## NAT8 (N-acetyltransferase 8), Homo sapiens [Q9UHE5]

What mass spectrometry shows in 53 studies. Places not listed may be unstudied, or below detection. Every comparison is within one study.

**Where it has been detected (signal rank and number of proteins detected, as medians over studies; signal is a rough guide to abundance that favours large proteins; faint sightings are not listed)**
* kidney cortex  rank 250 of 4600 (2 studies, 200 to 310)
* kidney  rank 570 of 2700 (10 studies, middle half 380 to 990)
* kidney tubulointerstitium  rank 910 of 6800 (1 study)
* tubulointerstitium  rank 420 of 1300 (1 study)
* hepatocytes  rank 970 of 3500 (7 studies, 780 to 1700)
* primary hepatocytes  rank 1500 of 5400 (2 studies, 1400 to 1600)
* hepatocyte spheroids  rank 1300 of 3400 (2 studies, 1100 to 1400)
* liver  rank 1500 of 4700 (17 studies, middle half 1300 to 2000)
* kidney tubules  rank 2000 of 5000 (1 study)
* metastatic pancreatic ductal adenocarcinoma tumor  rank 3700 of 7000 (1 study)
* Huh7 cells (Homo sapiens with Severe acute respiratory syndrome coronavirus 2)  rank 4100 of 7600 (1 study)
* liver spheroids  rank 3700 of 5900 (1 study)
* Hep3B2.1-7 cells  rank 4100 of 6600 (1 study)
* Huh7 cells  rank 4800 of 7900 (6 studies, 2400 to 5900)
* Huh7 cells (Homo sapiens with SARS coronavirus)  rank 4500 of 6500 (1 study)
* 293T cells  rank 5300 of 7600 (1 study)

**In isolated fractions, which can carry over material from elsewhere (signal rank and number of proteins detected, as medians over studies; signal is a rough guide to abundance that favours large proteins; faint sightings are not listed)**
* kidney tubulointerstitium, extracellular matrix-enriched fraction  rank 160 of 1500 (1 study)
* kidney tubulointerstitium, cellular fraction  rank 240 of 2000 (1 study)
* glomerulus, cellular fraction  rank 320 of 2300 (1 study)
* glomerulus, extracellular matrix-enriched fraction  rank 310 of 1100 (1 study)
* liver, microsomes  rank 840 of 3800 (1 study)

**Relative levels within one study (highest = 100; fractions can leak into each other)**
* Hep3B cells 100, PLC/PRF/5 cells 68, Huh7 cells 36, HuH-6 cells 12, down to HepG2 cells 8
* Hep3B cells 100, PLC/PRF/5 cells 68, Huh7 cells 36, Huh-6 cells 12, down to HepG2 cells 8

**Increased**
* fresh-frozen tumour tissue from patients with liver or bile duct cancers; hepatocellular carcinoma vs intrahepatic cholangiocarcinoma on normal liver: 12× (n=6)

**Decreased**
* human Huh7.5 hepatoma cells transduced with lentivirus; dengue virus 2 infection vs mock, in empty-vector control cells: 2.7× (n=5)
* adjacent non-tumour kidney tissue from patients with chromophobe renal cell carcinoma; chromophobe renal cell carcinoma tumour vs adjacent healthy kidney tissue: quantified only in healthy kidney (n=10)
* formalin-fixed paraffin-embedded kidney transplant biopsies from patients; polyomavirus BK nephropathy vs stable graft function control: 2.9× (n=5, technical repeats)
* liver tissue from patients with hepatocellular carcinoma; hepatocellular carcinoma tumor vs adjacent non-tumor tissue: 3× (n=124)
* liver tissue of hepatocellular carcinoma patients; hepatocellular carcinoma tumor vs matched adjacent non-tumor tissue: 3.4× (n=8)
* formalin-fixed paraffin-embedded liver tissue from patients with hepatocellular carcinoma; lymphocyte-rich hepatocellular carcinoma vs adjacent normal tissue: 3.1× (n=13)
* immune cell-depleted cell pellets (tumor, hepatocyte and stromal cells) from liver tissue of patients with hepatocellular carcinoma; hepatocellular carcinoma tumor vs adjacent non-tumorous liver: 2.9× (n=29)

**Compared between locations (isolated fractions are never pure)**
* Homo sapiens; hepatic stellate cells vs hepatocytes: quantified only in Hepatocytes (n=3)
* Homo sapiens; liver sinusoidal endothelial cells vs hepatocytes: quantified only in Hepatocytes (n=3)